Title: ribH 6,7-dimethyl-8-ribityllumazine synthase in Akkermansia muciniphila [B2UNE9]

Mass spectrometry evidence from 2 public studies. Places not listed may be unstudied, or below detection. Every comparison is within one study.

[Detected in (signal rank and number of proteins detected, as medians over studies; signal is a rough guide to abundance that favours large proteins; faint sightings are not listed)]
- feces (Mus musculus with Bacteroides caecimuris with Akkermansia muciniphila) | no. 2500 of 3900 (1 study)

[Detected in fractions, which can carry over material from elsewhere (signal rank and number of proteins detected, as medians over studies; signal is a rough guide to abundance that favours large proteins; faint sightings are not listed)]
- cultured cells, extracellular vesicles | no. 200 of 1200 (1 study)

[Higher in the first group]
- added Akkermansia muciniphila vs Bacteroides caecimuris alone, in control mice — feces of gnotobiotic mice colonized with Bacteroides caecimuris — quantified only in wild type, +Akkermansia (n=6)